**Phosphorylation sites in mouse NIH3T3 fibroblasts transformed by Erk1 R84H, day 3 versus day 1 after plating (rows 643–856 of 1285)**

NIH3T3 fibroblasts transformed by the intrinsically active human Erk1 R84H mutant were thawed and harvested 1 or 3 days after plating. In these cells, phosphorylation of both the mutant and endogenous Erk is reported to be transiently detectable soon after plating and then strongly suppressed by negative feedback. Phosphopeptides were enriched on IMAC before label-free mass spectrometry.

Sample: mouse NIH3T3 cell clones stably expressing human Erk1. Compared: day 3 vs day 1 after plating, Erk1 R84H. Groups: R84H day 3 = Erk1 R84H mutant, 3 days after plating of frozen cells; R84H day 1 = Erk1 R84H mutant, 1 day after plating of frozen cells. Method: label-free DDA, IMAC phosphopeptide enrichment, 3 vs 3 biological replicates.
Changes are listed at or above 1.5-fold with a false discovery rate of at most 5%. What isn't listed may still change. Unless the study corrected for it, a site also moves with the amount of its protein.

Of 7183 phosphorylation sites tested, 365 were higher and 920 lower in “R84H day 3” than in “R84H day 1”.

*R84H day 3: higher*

| Gene | Site | Accession | Description | Fold | Same direction in |
| --- | --- | --- | --- | --- | --- |
| Ranbp10 | S490 | Q6VN19 | Ran-binding protein 10 | 2× | 3/3 |
| Eif3b | S123 | Q8JZQ9 | Eukaryotic translation initiation factor 3 subunit B | 1.9× | 3/3 |
| Srsf2 | S208 | Q62093 | Serine/arginine-rich splicing factor 2 | 1.9× | 3/3 |
| Vps4b | S102 | P46467 | Vacuolar protein sorting-associated protein 4B | 1.9× | 3/3 |
| Atn1 | S101 | O35126 | Atrophin-1 | 1.9× | 3/3 |
| Zc3hc1 | S353 | Q80YV2 | Zinc finger C3HC-type protein 1 | 1.9× | 3/3 |
| Scrib | S1206 | Q80U72 | Protein scribble homolog | 1.9× | 3/3 |
| Pus1 | T422 | Q9WU56 | Pseudouridylate synthase 1 homolog | 1.9× | 3/3 |
| Trmt1 | S121 | Q3TX08 | tRNA (guanine(26)-N(2))-dimethyltransferase | 1.9× | 3/3 |
| Srsf2 | S206 | Q62093 | Serine/arginine-rich splicing factor 2 | 1.9× | 3/3 |
| Sptan1 | S1217 | P16546 | Spectrin alpha chain, non-erythrocytic 1 | 1.9× | 3/3 |
| Ptov1 | S36 | Q91VU8 | Prostate tumor-overexpressed gene 1 protein homolog | 1.9× | 3/3 |
| Ranbp3 | S463 | Q9CT10 | Ran-binding protein 3 | 1.9× | 3/3 |
| Steap3 | S20 | Q8CI59 | Metalloreductase STEAP3 | 1.9× | 3/3 |
| Srrm2 | S1278 | Q8BTI8 | Serine/arginine repetitive matrix protein 2 | 1.9× | 3/3 |
| Cars1 | S390 | Q9ER72 | Cysteine--tRNA ligase, cytoplasmic | 1.9× | 3/3 |
| Htatsf1 | S679 | Q8BGC0 | 17S U2 SnRNP complex component HTATSF1 | 1.9× | 3/3 |
| Snw1 | S224 | Q9CSN1 | SNW domain-containing protein 1 | 1.9× | 3/3 |
| Ralgapa1 | S796 | Q6GYP7 | Ral GTPase-activating protein subunit alpha-1 | 1.8× | 2/2 |
| Sumo1 | S2 | P63166 | Small ubiquitin-related modifier 1 | 1.8× | 3/3 |
| Rabgap1 | T991 | A2AWA9 | Rab GTPase-activating protein 1 | 1.8× | 3/3 |
| Atrx | S626 | Q61687 | Transcriptional regulator ATRX | 1.8× | 3/3 |
| Knop1 | S312 | Q9Z2Q2 | Lysine-rich nucleolar protein 1 | 1.8× | 3/3 |
| Rnf20 | S138 | Q5DTM8 | E3 ubiquitin-protein ligase BRE1A | 1.8× | 3/3 |
| Ibtk | S1084 | Q6ZPR6 | Inhibitor of Bruton tyrosine kinase | 1.8× | 3/3 |
| Klf13 | S163 | Q9JJZ6 | Krueppel-like factor 13 | 1.8× | 3/3 |
| Tanc1 | S267 | Q0VGY8 | Protein TANC1 | 1.8× | 3/3 |
| Utp15 | S517 | Q8C7V3 | U3 small nucleolar RNA-associated protein 15 homolog | 1.8× | 3/3 |
| Itprid2 | S640 | Q922B9 | Protein ITPRID2 | 1.8× | 3/3 |
| Tle4 | S292 | Q62441 | Transducin-like enhancer protein 4 | 1.8× | 3/3 |
| Rps3a | S263 | P97351 | Small ribosomal subunit protein eS1 | 1.8× | 3/3 |
| Ank2 | S31 | Q8C8R3 | Ankyrin-2 | 1.8× | 3/3 |
| Hsph1 | S558 | Q61699 | Heat shock protein 105 kDa | 1.8× | 3/3 |
| Jcad | T484 and/or S486 | Q5DTX6 | Junctional cadherin 5-associated protein | 1.7× | 3/3 |
| Dis3l2 | S864 | Q8CI75 | DIS3-like exonuclease 2 | 1.7× | 3/3 |
| Nsfl1c | S114 | Q9CZ44 | NSFL1 cofactor p47 | 1.7× | 3/3 |
| Pa2g4 | S2 | P50580 | Proliferation-associated protein 2G4 | 1.7× | 3/3 |
| Pla2g4a | S437 | P47713 | Cytosolic phospholipase A2 | 1.7× | 3/3 |
| Nop56 | S543 | Q9D6Z1 | Nucleolar protein 56 | 1.7× | 3/3 |
| Ddx55 | S544 | Q6ZPL9 | ATP-dependent RNA helicase DDX55 | 1.7× | 3/3 |
| Srrm1 | S260 | Q52KI8 | Serine/arginine repetitive matrix protein 1 | 1.7× | 3/3 |
| Map1b | S992 | P14873 | Microtubule-associated protein 1B | 1.7× | 3/3 |
| Smarcc2 | S347 | Q6PDG5 | SWI/SNF complex subunit SMARCC2 | 1.6× | 3/3 |
| Camkk2 | S495 | Q8C078 | Calcium/calmodulin-dependent protein kinase kinase 2 | 1.6× | 3/3 |

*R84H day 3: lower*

| Symbol | Site | Protein id | Description | Fold | Same direction in |
| --- | --- | --- | --- | --- | --- |
| Smcr8 | S416 | Q3UMB5 | Guanine nucleotide exchange protein SMCR8 | 4× | 2/2 |
| Q3U6N9 | S31 | Q3U6N9 | UPF0488 protein C8orf33 homolog | 4× | 2/2 |
| Map7d1 | S368 | A2AJI0 | MAP7 domain-containing protein 1 | 4× | 2/2 |
| Nopchap1 | S177 | Q9CX66 | NOP protein chaperone 1 | 4× | 3/3 |
| Zfand2b | S163 | Q91X58 | AN1-type zinc finger protein 2B | 4× | 3/3 |
| Pacs1 | S493 | Q8K212 | Phosphofurin acidic cluster sorting protein 1 | 4× | 2/2 |
| Mark2 | S616 | Q05512 | Serine/threonine-protein kinase MARK2 | 4× | 2/2 |
| Map6 | S386 | Q7TSJ2 | Microtubule-associated protein 6 | 4× | 2/2 |
| Tpr | S453 | F6ZDS4 | Nucleoprotein TPR | 4× | 3/3 |
| Palm | S161 | Q9Z0P4 | Paralemmin-1 | 4× | 2/2 |
| Sipa1l3 | S1358 | G3X9J0 | Signal-induced proliferation-associated 1-like protein 3 | 3.9× | 3/3 |
| Mvb12a | S168 | Q78HU3 | Multivesicular body subunit 12A | 3.9× | 3/3 |
| Rad51ap1 | S23 | Q8C551 | RAD51-associated protein 1 | 3.9× | 3/3 |
| Serbp1 | S234 | Q9CY58 | SERPINE1 mRNA-binding protein 1 | 3.9× | 3/3 |
| Baz1a | S284 | O88379 | Bromodomain adjacent to zinc finger domain protein 1A | 3.9× | 3/3 |
| C2cd2l | S660 | Q80X80 | Phospholipid transfer protein C2CD2L | 3.9× | 3/3 |
| Specc1 | S847 | Q5SXY1 | Cytospin-B | 3.9× | 2/2 |
| Tbc1d10b | S664 | Q8BHL3 | TBC1 domain family member 10B | 3.9× | 3/3 |
| Psip1 | T141 | Q99JF8 | PC4 and SFRS1-interacting protein | 3.9× | 3/3 |
| Lmnb1 | T5 | P14733 | Lamin-B1 | 3.9× | 3/3 |
| Phldb2 | S976 | Q8K1N2 | Pleckstrin homology-like domain family B member 2 | 3.9× | 2/2 |
| Knl1 | S32 | Q66JQ7 | Outer kinetochore KNL1 complex subunit KNL1 | 3.9× | 3/3 |
| Dnajc25 | T353 | A2ALW5 | DnaJ homolog subfamily C member 25 | 3.9× | 3/3 |
| Ybx3 | S328 | Q9JKB3 | Y-box-binding protein 3 | 3.9× | 3/3 |
| Xlr | S46 | P05531 | X-linked lymphocyte-regulated protein PM1 | 3.8× | 3/3 |
| Hivep2 | T918 | Q3UHF7 | Transcription factor HIVEP2 | 3.8× | 2/2 |
| Cep170 | S872 | Q6A065 | Centrosomal protein of 170 kDa | 3.8× | 2/2 |
| R3hdm2 | S381 | Q80TM6 | R3H domain-containing protein 2 | 3.8× | 3/3 |
| Mast2 | S973 | Q60592 | Microtubule-associated serine/threonine-protein kinase 2 | 3.8× | 2/2 |
| Iws1 | S666 | Q8C1D8 | Protein IWS1 homolog | 3.8× | 2/2 |
| Bub1 | S579 | O08901 | Mitotic checkpoint serine/threonine-protein kinase BUB1 | 3.8× | 2/2 |
| Micall2 | S153 | Q3TN34 | MICAL-like protein 2 | 3.8× | 2/2 |
| Ptpn14 | S620 | Q62130 | Tyrosine-protein phosphatase non-receptor type 14 | 3.8× | 3/3 |
| Ndrg3 | S331 | Q9QYF9 | Protein NDRG3 | 3.8× | 3/3 |
| Flnc | S2234 | Q8VHX6 | Filamin-C | 3.8× | 3/3 |
| Irf2bp2 | S226 | E9Q1P8 | Interferon regulatory factor 2-binding protein 2 | 3.8× | 3/3 |
| Atxn2 | T710 | O70305 | Ataxin-2 | 3.8× | 3/3 |
| Agfg1 | S181 | Q8K2K6 | Arf-GAP domain and FG repeat-containing protein 1 | 3.8× | 3/3 |
| Cast | T224 | P51125 | Calpastatin | 3.8× | 2/2 |
| Cdv3 | S51 | Q4VAA2 | Protein CDV3 | 3.8× | 3/3 |
| Frmd4a | S785 | Q8BIE6 | FERM domain-containing protein 4A | 3.7× | 3/3 |
| Eps8 | S810 | Q08509 | Epidermal growth factor receptor kinase substrate 8 | 3.7× | 3/3 |
| Atp13a1 | S896 | Q9EPE9 | Endoplasmic reticulum transmembrane helix translocase | 3.7× | 2/2 |
| Tmpo | T278 | Q61029 | Lamina-associated polypeptide 2, isoforms beta/delta/epsilon/gamma | 3.7× | 3/3 |
| Mki67 | S1825 | E9PVX6 | Proliferation marker protein Ki-67 | 3.7× | 3/3 |
| Rps6 | S244 | P62754 | Small ribosomal subunit protein eS6 | 3.7× | 3/3 |
| Sec16a | S1245 | E9QAT4 | Protein transport protein Sec16A | 3.7× | 2/2 |
| Synpo | S134 | Q8CC35 | Synaptopodin | 3.7× | 3/3 |
| Baiap2 | T341 | Q8BKX1 | BAR/IMD domain-containing adapter protein 2 | 3.7× | 3/3 |
| Ehbp1l1 | S1460 | Q99MS7 | EH domain-binding protein 1-like protein 1 | 3.7× | 3/3 |
| Q922M7 | S182 | Q922M7 | Ashwin | 3.7× | 2/2 |
| Gprc5a | S344 | Q8BHL4 | Retinoic acid-induced protein 3 | 3.7× | 3/3 |
| Ankrd17 | S1705 | Q99NH0 | Ankyrin repeat domain-containing protein 17 | 3.7× | 3/3 |
| Nfat5 | T135 | Q9WV30 | Nuclear factor of activated T-cells 5 | 3.7× | 3/3 |
| G3bp1 | T268 | P97855 | Ras GTPase-activating protein-binding protein 1 | 3.7× | 2/2 |
| Peak1 | S1206 | Q69Z38 | Inactive tyrosine-protein kinase PEAK1 | 3.6× | 2/2 |
| Phldb2 | S359 | Q8K1N2 | Pleckstrin homology-like domain family B member 2 | 3.6× | 2/2 |
| Pakap | S348 | O54931 | PALM2-AKAP2 fusion protein | 3.6× | 3/3 |
| Med1 | S1403 | Q925J9 | Mediator of RNA polymerase II transcription subunit 1 | 3.6× | 3/3 |
| H1-4 | T18 | P43274 | Histone H1.4 | 3.6× | 3/3 |
| Dpysl2 | S540 | O08553 | Dihydropyrimidinase-related protein 2 | 3.6× | 3/3 |
| Ckap2 | T561 | Q3V1H1 | Cytoskeleton-associated protein 2 | 3.6× | 3/3 |
| Ctnnd1 | T869 | P30999 | Catenin delta-1 | 3.6× | 3/3 |
| Top2a | S1388 | Q01320 | DNA topoisomerase 2-alpha | 3.6× | 3/3 |
| Dbnl | S291 | Q62418 | Drebrin-like protein | 3.6× | 3/3 |
| Sf3b1 | T223 | Q99NB9 | Splicing factor 3B subunit 1 | 3.6× | 2/2 |
| Cdk14 | S24 | O35495 | Cyclin-dependent kinase 14 | 3.6× | 3/3 |
| Brd4 | S1153 | Q9ESU6 | Bromodomain-containing protein 4 | 3.6× | 3/3 |
| Stim2 | S523 | P83093 | Stromal interaction molecule 2 | 3.6× | 3/3 |
| Tmpo | S308 | Q61033 | Lamina-associated polypeptide 2, isoforms alpha/zeta | 3.6× | 3/3 |
| Mapkap1 | S510 | Q8BKH7 | Target of rapamycin complex 2 subunit MAPKAP1 | 3.6× | 3/3 |
| Mybbp1a | S1323 | Q7TPV4 | Myb-binding protein 1A | 3.6× | 2/2 |
| Tnks1bp1 | S178 | P58871 | 182 kDa tankyrase-1-binding protein | 3.6× | 2/2 |
| Dync1li1 | S421 | Q8R1Q8 | Cytoplasmic dynein 1 light intermediate chain 1 | 3.6× | 3/3 |
| Nolc1 | S646 | E9Q5C9 | Nucleolar and coiled-body phosphoprotein 1 | 3.6× | 3/3 |
| Mcph1 | S327 | Q7TT79 | Microcephalin | 3.6× | 2/2 |
| Rrp1b | S528 | Q91YK2 | Ribosomal RNA processing protein 1 homolog B | 3.6× | 3/3 |
| Smn1 | T59 | P97801 | Survival motor neuron protein | 3.6× | 2/2 |
| Gorasp2 | S418 | Q99JX3 | Golgi reassembly-stacking protein 2 | 3.6× | 3/3 |
| Tprn | S184 | A2AI08 | Taperin | 3.6× | 2/2 |
| Prrc2c | T2634 | Q3TLH4 | Protein PRRC2C | 3.6× | 3/3 |
| Kat7 | T90 | Q5SVQ0 | Histone acetyltransferase KAT7 | 3.5× | 3/3 |
| Zc3h11a | S185 | Q6NZF1 | Zinc finger CCCH domain-containing protein 11A | 3.5× | 3/3 |
| Znf106 | T575 | O88466 | Zinc finger protein 106 | 3.5× | 3/3 |
| Cic | S1080 | Q924A2 | Protein capicua homolog | 3.5× | 3/3 |
| Pabir1 | S34 | Q9DB52 | P2R1A-PPP2R2A-interacting phosphatase regulator 1 | 3.5× | 3/3 |
| Zyx | S272 | Q62523 | Zyxin | 3.5× | 3/3 |
| Tor1aip1 | S328 | Q921T2 | Torsin-1A-interacting protein 1 | 3.5× | 3/3 |
| Ncbp3 | S410 | Q8BZR9 | Nuclear cap-binding protein subunit 3 | 3.5× | 3/3 |
| Chaf1b | S465 | Q9D0N7 | Chromatin assembly factor 1 subunit B | 3.5× | 3/3 |
| Igf2bp1 | S438 | O88477 | Insulin-like growth factor 2 mRNA-binding protein 1 | 3.5× | 2/2 |
| Madd | S819 | Q80U28 | MAP kinase-activating death domain protein | 3.5× | 3/3 |
| Pml | S609 | Q60953 | Protein PML | 3.5× | 2/2 |
| Nav3 | S1248 | Q80TN7 | Neuron navigator 3 | 3.5× | 3/3 |
| Synpo | S535 | Q8CC35 | Synaptopodin | 3.5× | 3/3 |
| Mff | S131 | Q6PCP5 | Mitochondrial fission factor | 3.5× | 3/3 |
| Anln | S318 | Q8K298 | Anillin | 3.4× | 3/3 |
| Brip1 | S956 | Q5SXJ3 | Fanconi anemia group J protein homolog | 3.4× | 2/2 |
| Brca1 | S967 | P48754 | Breast cancer type 1 susceptibility protein homolog | 3.4× | 3/3 |
| Melk | S452 | Q61846 | Maternal embryonic leucine zipper kinase | 3.4× | 3/3 |
| Filip1l | S1047 | Q6P6L0 | Filamin A-interacting protein 1-like | 3.4× | 3/3 |
| Dennd4c | S1096 | A6H8H2 | DENN domain-containing protein 4C | 3.4× | 2/2 |
| Pip5k1a | S458 | P70182 | Phosphatidylinositol 4-phosphate 5-kinase type-1 alpha | 3.4× | 3/3 |
| Ranbp2 | T2450 | Q9ERU9 | E3 SUMO-protein ligase RanBP2 | 3.4× | 2/2 |
| Sipa1l1 | S1116 | Q8C0T5 | Signal-induced proliferation-associated 1-like protein 1 | 3.4× | 3/3 |
| Cdk18 | S109 | Q04899 | Cyclin-dependent kinase 18 | 3.4× | 3/3 |
| Ccne2 | S21 | Q9Z238 | G1/S-specific cyclin-E2 | 3.4× | 3/3 |
| Nmd3 | T433 | Q99L48 | 60S ribosomal export protein NMD3 | 3.4× | 3/3 |
| Srsf9 | S217 | Q9D0B0 | Serine/arginine-rich splicing factor 9 | 3.4× | 3/3 |
| Fez1 | S316 | Q8K0X8 | Fasciculation and elongation protein zeta-1 | 3.4× | 3/3 |
| Champ1 | S603 | Q8K327 | Chromosome alignment-maintaining phosphoprotein 1 | 3.4× | 3/3 |
| Srrm2 | T2553 | Q8BTI8 | Serine/arginine repetitive matrix protein 2 | 3.4× | 3/3 |
| Mief1 | S55 | Q8BGV8 | Mitochondrial dynamics protein MID51 | 3.4× | 2/2 |
| Prrc2a | S1145 | Q7TSC1 | Protein PRRC2A | 3.4× | 3/3 |
| Mtmr6 | S557 | Q8VE11 | Phosphatidylinositol-3,5-bisphosphate 3-phosphatase MTMR6 | 3.4× | 2/2 |
| Smg9 | S32 | Q9DB90 | Nonsense-mediated mRNA decay factor SMG9 | 3.3× | 3/3 |
| Wiz | S1370 | O88286 | Protein Wiz | 3.3× | 3/3 |
| Osbpl8 | S314 | B9EJ86 | Oxysterol-binding protein-related protein 8 | 3.3× | 2/2 |
| Tbc1d4 | S598 | Q8BYJ6 | TBC1 domain family member 4 | 3.3× | 2/2 |
| Clip1 | S194 | Q922J3 | CAP-Gly domain-containing linker protein 1 | 3.3× | 3/3 |
| Specc1 | S424 | Q5SXY1 | Cytospin-B | 3.3× | 2/2 |
| Nfix | S265 | P70257 | Nuclear factor 1 X-type | 3.3× | 3/3 |
| Mxra7 | S118 | Q9CZH7 | Matrix-remodeling-associated protein 7 | 3.3× | 3/3 |
| Eif4g2 | S394 | Q62448 | Eukaryotic translation initiation factor 4 gamma 2 | 3.3× | 3/3 |
| Rab10 | T73 | P61027 | Ras-related protein Rab-10 | 3.3× | 3/3 |
| Ddx3x | S90 | Q62167 | ATP-dependent RNA helicase DDX3X | 3.3× | 2/2 |
| Rangap1 | T411 | P46061 | Ran GTPase-activating protein 1 | 3.3× | 3/3 |
| Sh3d19 | S65 | Q91X43 | SH3 domain-containing protein 19 | 3.3× | 3/3 |
| Apbb1ip | S537 | Q8R5A3 | Amyloid beta A4 precursor protein-binding family B member 1-interacting protein | 3.3× | 2/2 |
| Tagln2 | S7 | Q9WVA4 | Transgelin-2 | 3.3× | 2/2 |
| Ncam1 | S887 | P13595 | Neural cell adhesion molecule 1 | 3.3× | 3/3 |
| Rab11fip2 | S277 | G3XA57 | Rab11 family-interacting protein 2 | 3.3× | 2/2 |
| Tns3 | S752 | Q5SSZ5 | Tensin-3 | 3.3× | 2/2 |
| Snrpa1 | T180 | P57784 | U2 small nuclear ribonucleoprotein A' | 3.3× | 2/2 |
| Thrap3 | S268 | Q569Z6 | Thyroid hormone receptor-associated protein 3 | 3.3× | 3/3 |
| Clasrp | S541 | Q8CFC7 | CLK4-associating serine/arginine rich protein | 3.3× | 3/3 |
| Tjp1 | S1411 | P39447 | Tight junction protein 1 | 3.3× | 3/3 |
| Marcksl1 | T85 | P28667 | MARCKS-related protein | 3.2× | 3/3 |
| Mustn1 | T6 | Q99JI1 | Musculoskeletal embryonic nuclear protein 1 | 3.2× | 3/3 |
| Nfia | S288 | Q02780 | Nuclear factor 1 A-type | 3.2× | 2/2 |
| Brip1 | S197 | Q5SXJ3 | Fanconi anemia group J protein homolog | 3.2× | 3/3 |
| Cobll1 | S896 | Q3UMF0 | Cordon-bleu protein-like 1 | 3.2× | 3/3 |
| Kif20b | S1612 | Q80WE4 | Kinesin-like protein KIF20B | 3.2× | 3/3 |
| Cdca7l | S136 | Q922M5 | Cell division cycle-associated 7-like protein | 3.2× | 3/3 |
| Eif4h | S21 | Q9WUK2 | Eukaryotic translation initiation factor 4H | 3.2× | 3/3 |
| Micall1 | S647 | Q8BGT6 | MICAL-like protein 1 | 3.2× | 2/2 |
| Ccdc102a | S12 | Q3TMW1 | Coiled-coil domain-containing protein 102A | 3.2× | 3/3 |
| Pkp4 | S75 | Q68FH0 | Plakophilin-4 | 3.2× | 2/2 |
| Pip5k1a | S453 | P70182 | Phosphatidylinositol 4-phosphate 5-kinase type-1 alpha | 3.2× | 3/3 |
| Sf3b1 | S129 | Q99NB9 | Splicing factor 3B subunit 1 | 3.2× | 3/3 |
| Orc1 | S332 | Q9Z1N2 | Origin recognition complex subunit 1 | 3.2× | 3/3 |
| Fam83d | S454 | Q9D7I8 | Protein FAM83D | 3.2× | 3/3 |
| Sf3b1 | T142 | Q99NB9 | Splicing factor 3B subunit 1 | 3.2× | 3/3 |
| Rhbdf1 | S51 | Q6PIX5 | Inactive rhomboid protein 1 | 3.1× | 3/3 |
| Nolc1 | T613 | E9Q5C9 | Nucleolar and coiled-body phosphoprotein 1 | 3.1× | 3/3 |
| Xrn2 | S448 | Q9DBR1 | 5'-3' exoribonuclease 2 | 3.1× | 3/3 |
| Atxn2l | S304 | Q7TQH0 | Ataxin-2-like protein | 3.1× | 2/2 |
| Rbm25 | S672 | B2RY56 | RNA-binding protein 25 | 3.1× | 3/3 |
| Myo9b | T1317 | Q9QY06 | Unconventional myosin-IXb | 3.1× | 3/3 |
| Pak1 | T212 | O88643 | Serine/threonine-protein kinase PAK 1 | 3.1× | 3/3 |
| Nup50 | S234 | Q9JIH2 | Nuclear pore complex protein Nup50 | 3.1× | 3/3 |
| Gab2 | S211 | Q9Z1S8 | GRB2-associated-binding protein 2 | 3.1× | 3/3 |
| Golga3 | S381 | P55937 | Golgin subfamily A member 3 | 3.1× | 3/3 |
| Nolc1 | T610 | E9Q5C9 | Nucleolar and coiled-body phosphoprotein 1 | 3.1× | 3/3 |
| Phldb2 | S905 | Q8K1N2 | Pleckstrin homology-like domain family B member 2 | 3.1× | 2/2 |
| Lin54 | S310 | Q571G4 | Protein lin-54 homolog | 3.1× | 3/3 |
| Cdk13 | T1147 | Q69ZA1 | Cyclin-dependent kinase 13 | 3.1× | 2/2 |
| Zdhhc8 | S523 | Q5Y5T5 | Palmitoyltransferase ZDHHC8 | 3.1× | 2/2 |
| Dclk1 | S36 | Q9JLM8 | Serine/threonine-protein kinase DCLK1 | 3.1× | 2/2 |
| Anln | S531 | Q8K298 | Anillin | 3.1× | 3/3 |